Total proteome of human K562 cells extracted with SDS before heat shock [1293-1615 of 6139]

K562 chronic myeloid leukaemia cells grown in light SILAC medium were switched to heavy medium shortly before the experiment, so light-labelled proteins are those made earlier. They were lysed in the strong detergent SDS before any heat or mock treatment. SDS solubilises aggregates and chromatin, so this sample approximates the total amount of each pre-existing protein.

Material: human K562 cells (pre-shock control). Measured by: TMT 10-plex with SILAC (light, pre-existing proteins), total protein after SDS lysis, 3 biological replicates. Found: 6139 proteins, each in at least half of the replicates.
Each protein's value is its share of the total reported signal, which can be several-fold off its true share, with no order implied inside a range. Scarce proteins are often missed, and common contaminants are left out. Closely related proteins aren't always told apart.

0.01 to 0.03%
Protein LOC102724023 (A0A096LNH5); ATP-binding cassette sub-family B member 10, mitochondrial (ABCB10) [Q9NRK6]; Tyrosine-protein kinase ABL1 (ABL1) [P00519]; Complex I assembly factor ACAD9, mitochondrial (ACAD9) [Q9H845]; Arf-GAP with coiled-coil, ANK repeat and PH domain-containing protein 2 (ACAP2) [Q15057]; Actin-related protein 2 (ACTR2) [P61160]; Acireductone dioxygenase (ADI1) [Q9BV57]; Proteasomal ubiquitin receptor ADRM1 (ADRM1) [Q16186]; ATPase family gene 2 protein homolog A (AFG2A) [Q8NB90]; Acylglycerol kinase, mitochondrial (AGK) [Q53H12]; A-kinase anchor protein 8-like (AKAP8L) [Q9ULX6].
Aldehyde dehydrogenase 1A1 (ALDH1A1) [P00352]; Aldehyde dehydrogenase X, mitochondrial (ALDH1B1) [P30837]; Aldehyde dehydrogenase, mitochondrial (ALDH2) [P05091]; Succinate-semialdehyde dehydrogenase, mitochondrial (ALDH5A1) [P51649]; AMP deaminase 2 (AMPD2) [H0Y360]; Anaphase-promoting complex subunit 7 (ANAPC7) [Q9UJX3]; Ankyrin repeat and MYND domain-containing protein 2 (ANKMY2) [Q8IV38]; Annexin A6 (ANXA6) [P08133]; Acylamino-acid-releasing enzyme (APEH) [C9JIF9]; Methylthioribulose-1-phosphate dehydratase (APIP) [Q96GX9]; ADP-ribosylation factor 3 (ARF3) [P61204].
Rho GDP-dissociation inhibitor 2 (ARHGDIB) [P52566]; AT-rich interactive domain-containing protein 3A (ARID3A) [Q99856]; Actin-related protein 2/3 complex subunit 1B (ARPC1B) [O15143]; Actin-related protein 2/3 complex subunit 3 (ARPC3) [O15145]; ATPase family AAA domain-containing protein 3A (ATAD3A) [Q9NVI7]; Atlastin-3 (ATL3) [Q6DD88]; Sodium/potassium-transporting ATPase subunit beta-3 (ATP1B3) [P54709]; ATP synthase F(1) complex subunit epsilon, mitochondrial (ATP5F1E) [P56381]; ATP synthase peripheral stalk subunit OSCP, mitochondrial (ATP5PO) [P48047]; BAR/IMD domain-containing adapter protein 2-like 1 (BAIAP2L1) [Q9UHR4]; Breakpoint cluster region protein (BCR) [P11274].
Bleomycin hydrolase (BLMH) [Q13867]; Biliverdin reductase A (BLVRA) [P53004]; BMP-2-inducible protein kinase (BMP2K) [Q9NSY1]; Ribosome biogenesis protein BRX1 homolog (BRIX1) [Q8TDN6]; Mitotic checkpoint serine/threonine-protein kinase BUB1 beta (BUB1B) [O60566]; Uncharacterized protein C11orf98 (C11orf98) [E9PRG8]; Splicing factor C9orf78 (C9orf78) [Q9NZ63]; Carbonic anhydrase-related protein (CA8) [P35219]; Calbindin (CALB1) [P05937]; Calpain-7 (CAPN7) [Q9Y6W3]; Calpain small subunit 1 (CAPNS1) [A0A0C4DGQ5].
Caveolae-associated protein 2 (CAVIN2) [O95810]; Core-binding factor subunit beta (CBFB) [Q13951]; Chromobox protein homolog 3 (CBX3) [Q13185]; Coiled-coil and C2 domain-containing protein 1B (CC2D1B) [Q5T0F9]; Coiled-coil domain-containing protein 86 (CCDC86) [Q9H6F5]; Cell division cycle protein 16 homolog (CDC16) [Q13042]; Pre-mRNA-processing factor 17 (CDC40) [O60508]; CDK5 regulatory subunit-associated protein 3 (CDK5RAP3) [Q96JB5]; Cyclin-dependent kinase 7 (CDK7) [D6RAD4]; Chromatin assembly factor 1 subunit A (CHAF1A) [Q13111]; Calcium homeostasis endoplasmic reticulum protein (CHERP) [J3QK89].
Charged multivesicular body protein 1a (CHMP1A) [Q9HD42]; Citron Rho-interacting kinase (CIT) [O14578]; Methylosome subunit pICln (CLNS1A) [E9PMI6]; N-acylneuraminate cytidylyltransferase (CMAS) [Q8NFW8]; UMP-CMP kinase (CMPK1) [P30085]; Cap-specific mRNA (nucleoside-2'-O-)-methyltransferase 1 (CMTR1) [Q8N1G2]; CCHC-type zinc finger nucleic acid binding protein (CNBP) [P62633]; COP9 signalosome complex subunit 3 (COPS3) [Q9UNS2]; COP9 signalosome complex subunit 4 (COPS4) [Q9BT78]; COP9 signalosome complex subunit 6 (COPS6) [E7EM64]; Coronin (CORO7) [A0A0A6YYL4].
Coactosin-like protein (COTL1) [Q14019]; Cytochrome c oxidase subunit 5A, mitochondrial (COX5A) [H3BNX8]; Cleavage and polyadenylation specificity factor subunit 3 (CPSF3) [Q9UKF6]; Cleavage and polyadenylation specificity factor subunit 7 (CPSF7) [Q8N684]; Cystathionine gamma-lyase (CTH) [P32929]; CTP synthase 1 (CTPS1) [P17812]; CTP synthase 2 (CTPS2) [Q9NRF8]; Cathepsin D (CTSD) [P07339]; NADH-cytochrome b5 reductase 3 (CYB5R3) [P00387]; Small ribosomal subunit protein mS29 (DAP3) [P51398]; Drebrin (DBN1) [Q16643].
DDB1- and CUL4-associated factor 1 (DCAF1) [Q9Y4B6]; DDB1- and CUL4-associated factor 13 (DCAF13) [A0A087WT20]; ATP-dependent RNA helicase DDX19A (DDX19A) [I3L0H8]; Probable ATP-dependent RNA helicase DDX20 (DDX20) [Q9UHI6]; Probable ATP-dependent RNA helicase DDX41 (DDX41) [J3KNN5]; 2,4-dienoyl-CoA reductase [(3E)-enoyl-CoA-producing], mitochondrial (DECR1) [Q16698]; Death-inducer obliterator 1 (DIDO1) [Q9BTC0]; Dihydrolipoyllysine-residue succinyltransferase component of 2-oxoglutarate dehydrogenase complex, mitochondrial (DLST) [P36957]; DnaJ homolog subfamily C member 11 (DNAJC11) [Q9NVH1]; DnaJ homolog subfamily C member 3 (DNAJC3) [Q13217]; Dynamin-2 (DNM2) [P50570].
Zinc finger protein ubi-d4 (DPF2) [Q92785]; Cytoplasmic dynein 1 intermediate chain 2 (DYNC1I2) [Q13409]; Enoyl-CoA hydratase, mitochondrial (ECHS1) [P30084]; Endothelial differentiation-related factor 1 (EDF1) [O60869]; Elongation factor 1-alpha 2 (EEF1A2) [Q05639]; Eukaryotic translation elongation factor 1 epsilon-1 (EEF1E1) [O43324]; Eukaryotic elongation factor 2 kinase (EEF2K) [O00418]; EF-hand domain-containing protein D2 (EFHD2) [Q96C19]; Elongator complex protein 3 (ELP3) [Q9H9T3]; Emerin (EMD) [P50402]; Ribosomal RNA small subunit methyltransferase NEP1 (EMG1) [Q92979].
Echinoderm microtubule-associated protein-like 4 (EML4) [Q9HC35]; Beta-enolase (ENO3) [P13929]; Erlin-2 (ERLIN2) [E5RHW4]; S-formylglutathione hydrolase (ESD) [P10768]; Exocyst complex component 2 (EXOC2) [Q96KP1]; Exocyst complex component 3 (EXOC3) [O60645]; Exocyst complex component 5 (EXOC5) [A0A0A0MSI8]; Exocyst complex component 8 (EXOC8) [Q8IYI6]; Exosome complex component RRP45 (EXOSC9) [D6RIY6]; Fanconi anemia group D2 protein (FANCD2) [Q9BXW9]; NADPH:adrenodoxin oxidoreductase, mitochondrial (FDXR) [P22570].
Four and a half LIM domains protein 3 (FHL3) [Q13643]; FK506-binding protein 15 (FKBP15) [A0A0A0MT60]; Gamma-aminobutyric acid receptor-associated protein-like 2 (GABARAPL2) [P60520]; Cyclin-G-associated kinase (GAK) [O14976]; Transcriptional repressor p66-beta (GATAD2B) [A0A0U1RRM1]; Lactoylglutathione lyase (GLO1) [Q04760]; Glutaredoxin-3 (GLRX3) [O76003]; Glutamine synthetase (GLUL) [P15104]; Glyoxylate reductase/hydroxypyruvate reductase (GRHPR) [Q9UBQ7]; GRIP1-associated protein 1 (GRIPAP1) [A0A087WT45]; Beta-adrenergic receptor kinase 1 (GRK2) [P25098].
G-rich sequence factor 1 (GRSF1) [F5H5I6]; Genetic suppressor element 1 (GSE1) [Q14687]; General transcription factor 3C polypeptide 4 (GTF3C4) [Q9UKN8]; Histone H1.3 (H1-3) [P16402]; Hydroxyacyl-coenzyme A dehydrogenase, mitochondrial (HADH) [A0A0A0MSE2]; Histone deacetylase 1 (HDAC1) [Q13547]; Histone deacetylase 2 (HDAC2) [Q92769]; High mobility group protein B3 (HMGB3) [E7EQU1]; Hsp70-binding protein 1 (HSPBP1) [K7EL16]; Protein HTATIP2 (HTATIP2) [Q9BUP3]; Isocitrate dehydrogenase (IDH3A) [H0YL72].
Isocitrate dehydrogenase (IDH3B) [A0A087WZN1]; Isopentenyl-diphosphate Delta-isomerase 1 (IDI1) [Q13907]; Inositol monophosphatase 1 (IMPA1) [P29218]; Isochorismatase domain-containing protein 1 (ISOC1) [Q96CN7]; Pre-mRNA-splicing factor ISY1 homolog (ISY1) [Q9ULR0]; Kinase D-interacting substrate of 220 kDa (KIDINS220) [Q9ULH0]; Kinesin-like protein KIF23 (KIF23) [Q02241]; Kinesin-like protein KIFC1 (KIFC1) [Q9BW19]; Outer kinetochore KNL1 complex subunit KNL1 (KNL1) [Q8NG31]; Importin subunit alpha-7 (KPNA6) [O60684]; Keratin, type I cytoskeletal 19 (KRT19) [P08727].
Endoribonuclease LACTB2 (LACTB2) [Q53H82]; La-related protein 4B (LARP4B) [Q92615]; LIM domain and actin-binding protein 1 (LIMA1) [Q9UHB6]; U6 snRNA-associated Sm-like protein LSm4 (LSM4) [Q9Y4Z0]; E3 ubiquitin-protein ligase listerin (LTN1) [O94822]; Putative RNA-binding protein Luc7-like 2 (LUC7L2) [Q9Y383]; Cation-dependent mannose-6-phosphate receptor (M6PR) [P20645]; Mitotic spindle assembly checkpoint protein MAD2A (MAD2L1) [Q13257]; Microtubule-associated protein 1S (MAP1S) [Q66K74]; Methionine adenosyltransferase 2 subunit beta (MAT2B) [Q9NZL9]; Malectin (MLEC) [Q14165].
DNA mismatch repair protein Mlh1 (MLH1) [P40692]; Methylmalonyl-CoA mutase, mitochondrial (MMUT) [P22033]; Protein MON2 homolog (MON2) [Q7Z3U7]; Double-strand break repair protein MRE11 (MRE11) [P49959]; Large ribosomal subunit protein uL1m (MRPL1) [Q9BYD6]; Large ribosomal subunit protein mL37 (MRPL37) [Q9BZE1]; 39S ribosomal protein L45, mitochondrial (MRPL45) [A0A087X2D5]; 28S ribosomal protein S7, mitochondrial (MRPS7) [J3QLS3]; Unconventional myosin-Id (MYO1D) [O94832]; N-alpha-acetyltransferase 50 (NAA50) [E7EQ69]; Nucleosome assembly protein 1-like 1 (NAP1L1) [B7Z9C2].
Nucleosome assembly protein 1-like 4 (NAP1L4) [C9JZI7]; Condensin complex subunit 3 (NCAPG) [Q9BPX3]; Condensin complex subunit 2 (NCAPH) [Q15003]; NADH dehydrogenase [ubiquinone] 1 alpha subcomplex subunit 10, mitochondrial (NDUFA10) [A0A087WXC5]; NADH dehydrogenase [ubiquinone] 1 alpha subcomplex assembly factor 4 (NDUFAF4) [Q9P032]; Peptide-N(4)-(N-acetyl-beta-glucosaminyl)asparagine amidase (NGLY1) [A0A0C4DFP4]; Protein Niban 2 (NIBAN2) [Q96TA1]; Omega-amidase NIT2 (NIT2) [Q9NQR4]; Nucleolar complex protein 2 homolog (NOC2L) [Q9Y3T9]; Nucleolar protein 10 (NOL10) [Q9BSC4]; Nucleolar protein 11 (NOL11) [Q9H8H0].
Nucleolar protein 6 (NOL6) [Q9H6R4]; Nucleolar protein 16 (NOP16) [Q9Y3C1]; Ribosome biogenesis protein NOP53 (NOP53) [Q9NZM5]; Nitric oxide synthase-interacting protein (NOSIP) [Q9Y314]; 28S rRNA (cytosine-C(5))-methyltransferase (NSUN5) [Q96P11]; 5'-nucleotidase domain-containing protein 1 (NT5DC1) [Q5TFE4]; Nucleoporin p58/p45 (NUP58) [H7BYF2]; Nuclear pore glycoprotein p62 (NUP62) [M0QXN5]; Origin recognition complex subunit 2 (ORC2) [Q13416]; Oxysterol-binding protein-related protein 8 (OSBPL8) [Q9BZF1]; Ubiquitin thioesterase OTUB1 (OTUB1) [J3KR44].
Platelet-activating factor acetylhydrolase IB subunit beta (PAFAH1B1) [P43034]; p21-activated protein kinase-interacting protein 1 (PAK1IP1) [Q9NWT1]; Serine/threonine-protein kinase PAK 4 (PAK4) [O96013]; Protein PALS2 (PALS2) [Q9NZW5]; Poly(A) polymerase alpha (PAPOLA) [G3XAH6]; Bifunctional 3'-phosphoadenosine 5'-phosphosulfate synthase 1 (PAPSS1) [O43252]; Poly(A)-specific ribonuclease PARN (PARN) [O95453]; Pre-mRNA cleavage complex 2 protein Pcf11 (PCF11) [O94913]; Phosphoenolpyruvate carboxykinase (PCK2) [H0YM31]; Choline-phosphate cytidylyltransferase A (PCYT1A) [C9J050]; Pyridoxal-dependent decarboxylase domain-containing protein 1 (PDXDC1) [Q6P996].
Prefoldin subunit 2 (PFDN2) [Q9UHV9]; PITH domain-containing protein 1 (PITHD1) [Q9GZP4]; 1-phosphatidylinositol 4,5-bisphosphate phosphodiesterase delta-1 (PLCD1) [P51178]; 1-phosphatidylinositol 4,5-bisphosphate phosphodiesterase gamma-1 (PLCG1) [P19174]; Multifunctional procollagen lysine hydroxylase and glycosyltransferase LH3 (PLOD3) [O60568]; Pleiotropic regulator 1 (PLRG1) [O43660]; Plastin-1 (PLS1) [Q14651]; Polymerase delta-interacting protein 3 (POLDIP3) [Q9BY77]; DNA-directed RNA polymerase I subunit RPA49 (POLR1E) [Q9GZS1]; Ribonucleases P/MRP protein subunit POP1 (POP1) [Q99575]; Peptidyl-prolyl cis-trans isomerase-like 4 (PPIL4) [Q8WUA2].
Protein phosphatase 1F (PPM1F) [P49593]; Protein phosphatase methylesterase 1 (PPME1) [Q9Y570]; Serine/threonine-protein phosphatase 2A 56 kDa regulatory subunit delta isoform (PPP2R5D) [E9PFR3]; Thioredoxin-dependent peroxide reductase, mitochondrial (PRDX3) [P30048]; DNA primase large subunit (PRIM2) [P49643]; 5'-AMP-activated protein kinase catalytic subunit alpha-1 (PRKAA1) [Q13131]; Protein arginine N-methyltransferase 3 (PRMT3) [O60678]; 26S proteasome non-ATPase regulatory subunit 10 (PSMD10) [B1AJY7]; 26S proteasome non-ATPase regulatory subunit 14 (PSMD14) [O00487]; 26S proteasome non-ATPase regulatory subunit 7 (PSMD7) [P51665]; Small ribosomal subunit protein mS39 (PTCD3) [Q96EY7].
Prostaglandin E synthase 2 (PTGES2) [Q9H7Z7]; Tyrosine-protein phosphatase non-receptor type 2 (PTPN2) [P17706]; tRNA pseudouridine synthase (PUS1) [F5H1S9]; Double-strand-break repair protein rad21 homolog (RAD21) [O60216]; Ribonucleoprotein PTB-binding 1 (RAVER1) [A0A087WZ13]; Retinoblastoma-associated protein (RB1) [P06400]; Retinoblastoma-binding protein 5 (RBBP5) [Q15291]; Histone-binding protein RBBP7 (RBBP7) [Q16576]; RNA-binding protein 12B (RBM12B) [Q8IXT5]; RNA-binding protein 8A (RBM8A) [Q9Y5S9]; RNA exonuclease 4 (REXO4) [Q9GZR2].
Replication factor C subunit 3 (RFC3) [P40938]; GTP-binding protein Rheb (RHEB) [Q15382]; Ribosome production factor 2 homolog (RPF2) [Q9H7B2]; Large ribosomal subunit protein eL22 (RPL22) [P35268]; Large ribosomal subunit protein uL14 (RPL23) [P62829]; Large ribosomal subunit protein eL38 (RPL38) [P63173]; Small ribosomal subunit protein eS28 (RPS28) [P62857]; Ribosomal RNA-processing protein 8 (RRP8) [O43159]; Reticulon-4 (RTN4) [Q9NQC3]; SAP30-binding protein (SAP30BP) [J3QQJ0]; Protein strawberry notch homolog 1 (SBNO1) [A3KN83].
Protein SCAF8 (SCAF8) [A0A0A0MT33]; Protein transport protein Sec16A (SEC16A) [F1T0I1]; SEC23-interacting protein (SEC23IP) [Q9Y6Y8]; Methanethiol oxidase (SELENBP1) [Q13228]; Septin-7 (SEPT7) [E7EPK1]; Splicing factor 3A subunit 2 (SF3A2) [Q15428]; Sideroflexin-1 (SFXN1) [Q9H9B4]; Endophilin-B1 (SH3GLB1) [Q9Y371]; Tricarboxylate transport protein, mitochondrial (SLC25A1) [P53007]; ADP/ATP translocase 2 (SLC25A5) [P05141]; SRA stem-loop-interacting RNA-binding protein, mitochondrial (SLIRP) [Q9GZT3].
Stromal membrane-associated protein 2 (SMAP2) [Q8WU79]; SWI/SNF-related matrix-associated actin-dependent regulator of chromatin subfamily A member 2 (SMARCA2) [P51531]; SMARCD2 protein (SMARCD2) [B9EGA3]; Sphingomyelin phosphodiesterase 4 (SMPD4) [H7BXF4]; Sorting nexin (SNX9) [A0A087WYU1]; Signal peptidase complex subunit 2 (SPCS2) [A0A087WUC6]; Signal peptidase complex subunit 3 (SPCS3) [P61009]; Signal recognition particle 9 kDa protein (SRP9) [P49458]; Serine/arginine-rich splicing factor 11 (SRSF11) [Q05519]; Signal transducer and activator of transcription (STAT5A) [K7EK35]; Stomatin-like protein 2, mitochondrial (STOML2) [A0A087WYB4].
Dolichyl-diphosphooligosaccharide--protein glycosyltransferase subunit STT3A (STT3A) [P46977]; SURP and G-patch domain-containing protein 2 (SUGP2) [M0R2Z9]; ATP-dependent RNA helicase SUPV3L1, mitochondrial (SUPV3L1) [Q8IYB8]; Synapse-associated protein 1 (SYAP1) [Q96A49]; TATA-binding protein-associated factor 2N (TAF15) [A0A075B7D9]; Tubulin-specific chaperone C (TBCC) [Q15814]; Serine/threonine-protein kinase TBK1 (TBK1) [Q9UHD2]; Transcription elongation factor B (SIII), polypeptide 3 (110kDa, elongin A), isoform CRA_a (TCEB3) [A0A024RAC6]; Very-long-chain enoyl-CoA reductase (TECR) [Q9NZ01]; Protein TFG (TFG) [Q92734]; Thymidine kinase (TK1) [K7ERV3].
Transmembrane emp24 domain-containing protein 10 (TMED10) [P49755]; Transmembrane protein 214 (TMEM214) [Q6NUQ4]; Transmembrane protein 43 (TMEM43) [Q9BTV4]; Tropomodulin-3 (TMOD3) [Q9NYL9]; Thioredoxin-related transmembrane protein 1 (TMX1) [Q9H3N1]; Tropomyosin 1 (Alpha), isoform CRA_m (TPM1) [H7BYY1]; Trafficking protein particle complex subunit 3 (TRAPPC3) [O43617]; Trafficking protein particle complex subunit 8 (TRAPPC8) [J3QQJ5]; Transcription intermediary factor 1-alpha (TRIM24) [A0A087X1V3]; Cdc42-interacting protein 4 (TRIP10) [Q15642]; tRNA methyltransferase 10 homolog C (TRMT10C) [Q7L0Y3].
tRNA (uracil-5-)-methyltransferase homolog A (TRMT2A) [F2Z2W7]; tRNA (adenine(58)-N(1))-methyltransferase non-catalytic subunit TRM6 (TRMT6) [Q9UJA5]; Tumor susceptibility gene 101 protein (TSG101) [Q99816]; Tetratricopeptide repeat protein 4 (TTC4) [O95801]; Titin (TTN) [Q8WZ42]; NEDD8-conjugating enzyme Ubc12 (UBE2M) [P61081]; Ubiquitin-like domain-containing CTD phosphatase 1 (UBLCP1) [Q8WVY7]; UBX domain-containing protein 1 (UBXN1) [Q04323]; UBX domain-containing protein 7 (UBXN7) [O94888]; Ubiquitin recognition factor in ER-associated degradation protein 1 (UFD1) [Q92890]; Uridine 5'-monophosphate synthase (UMPS) [P11172].
Regulator of nonsense transcripts 3B (UPF3B) [Q9BZI7]; Uroporphyrinogen decarboxylase (UROD) [P06132]; U3 small nucleolar RNA-associated protein 25 homolog (UTP25) [Q68CQ4]; U3 small nucleolar RNA-associated protein 6 homolog (UTP6) [Q9NYH9]; Vesicle-associated membrane protein 7 (VAMP7) [P51809]; Protein virilizer homolog (VIRMA) [Q69YN4]; Vacuolar protein sorting 11 (Yeast), isoform CRA_a (VPS11) [A0A087WXL6]; Vacuolar protein sorting-associated protein 26A (VPS26A) [O75436]; Vacuolar protein sorting-associated protein 33B (VPS33B) [Q9H267]; Vacuolar protein sorting-associated protein 4A (VPS4A) [Q9UN37]; Actin-binding protein WASF2 (WASF2) [Q9Y6W5].
WD repeat-containing protein 43 (WDR43) [Q15061]; WD repeat-containing protein 48 (WDR48) [Q8TAF3]; WD repeat-containing protein 75 (WDR75) [Q8IWA0]; WD repeat-containing protein 82 (WDR82) [Q6UXN9]; Xaa-Pro aminopeptidase 1 (XPNPEP1) [Q9NQW7]; DNA repair protein XRCC1 (XRCC1) [F5H8D7]; Synaptobrevin homolog YKT6 (YKT6) [O15498]; YLP motif-containing protein 1 (YLPM1) [P49750]; Ubiquitin thioesterase OTU1 (YOD1) [Q5VVQ6]; Zinc finger CCCH domain-containing protein 13 (ZC3H13) [Q5T200]; Zinc finger matrin-type protein 2 (ZMAT2) [Q96NC0].
CAAX prenyl protease 1 homolog (ZMPSTE24) [O75844]; DBIRD complex subunit ZNF326 (ZNF326) [Q5BKZ1]; E3 ubiquitin-protein ligase ZNF598 (ZNF598) [Q86UK7]; Centromere/kinetochore protein zw10 homolog (ZW10) [O43264].